Title: Slc24a2 Sodium/potassium/calcium exchanger 2 in Mus musculus

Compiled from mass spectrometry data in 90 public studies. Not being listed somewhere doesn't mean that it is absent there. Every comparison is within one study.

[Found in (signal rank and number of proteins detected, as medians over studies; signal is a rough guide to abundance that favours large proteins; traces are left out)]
• dentate gyrus: rank 650 of 4700 (1 study)
• thalamus: rank 1600 of 8800 (1 study)
• cerebral cortex: rank 1500 of 6300 (7 studies, 1000 to 3800)
• brain: rank 1500 of 5800 (30 studies, middle half 1100 to 2200)
• hippocampus: rank 1500 of 5100 (22 studies, middle half 1300 to 1900)
• striatum: rank 1800 of 5800 (6 studies, 1400 to 2000)
• cortex: rank 1600 of 4200 (3 studies, 1200 to 1800)
• prefrontal cortex: rank 1800 of 5600 (4 studies, 1700 to 3000)
• nucleus accumbens: rank 1800 of 5400 (1 study)
• medial prefrontal cortex: rank 1300 of 2400 (1 study)
• cultured hippocampal neurons: rank 1900 of 4400 (1 study)
• cerebellum: rank 2300 of 6600 (3 studies, 1800 to 2900)
• hippocampal neurons: rank 2600 of 7300 (2 studies, 2500 to 2800)
• midbrain: rank 2200 of 5100 (1 study)
• hypothalamus: rank 3000 of 6700 (4 studies, 1500 to 3300)
• mixed forebrain culture: rank 2100 of 3300 (1 study)
• cortical neurons: rank 3500 of 8600 (1 study)
• primary neurons: rank 3700 of 9200 (1 study)
• forebrain: rank 4000 of 7600 (1 study)
• retina: rank 3800 of 6100 (1 study)
• liver: rank 5100 of 11000 (1 study)
• pancreatic islets: rank 4400 of 7200 (2 studies, 3200 to 5700)
• kidney: rank 5400 of 11000 (1 study)

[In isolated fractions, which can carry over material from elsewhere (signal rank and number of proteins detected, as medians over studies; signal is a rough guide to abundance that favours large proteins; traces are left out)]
• cerebral cortex, synaptosomes: rank 570 of 8100 (1 study)
• brain, extracellular vesicles: rank 580 of 3700 (1 study)
• striatum, synaptosomes: rank 1000 of 7800 (1 study)
• forebrain, integral membranes: rank 530 of 1900 (1 study)
• hippocampus, cytosol: rank 1200 of 7800 (1 study)
• cerebral cortex, cytosol: rank 1300 of 8200 (1 study)
• hippocampus, P2 membrane fraction: rank 770 of 2900 (1 study)
• brain, synaptoneurosomes: rank 1100 of 4300 (1 study)
• cerebral cortex, synaptoneurosomes: rank 1800 of 8600 (1 study)

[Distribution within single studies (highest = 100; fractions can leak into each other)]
• brain 100, kidney 11, liver 11
• brain 100, liver 18, kidney 16
• brain 100

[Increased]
• 4 weeks vs 1 week of age [brain of C57BL/6J mice]: 5.3× (n=9)
• spared nerve injury vs sham surgery, 14 days after [sciatic nerve of 4-week-old female mice]: quantified only in female 4w SNI d14 (n=5)

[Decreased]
• cyclopiazonic acid (36 h) vs untreated [cranial motor neurons induced from mouse embryonic stem cells]: 1.6× (n=2)

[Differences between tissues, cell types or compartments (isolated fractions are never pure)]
• cerebellum vs frontal cortex [Mus musculus]: 1.6× lower (n=8)
• kidney vs brain [Mus musculus]: 9× lower (n=2)
• kidney vs brain [Mus musculus]: 6.5× lower (n=2)
• liver vs brain [Mus musculus]: 9.2× lower (n=2)
• liver vs brain [Mus musculus]: 5.6× lower (n=2)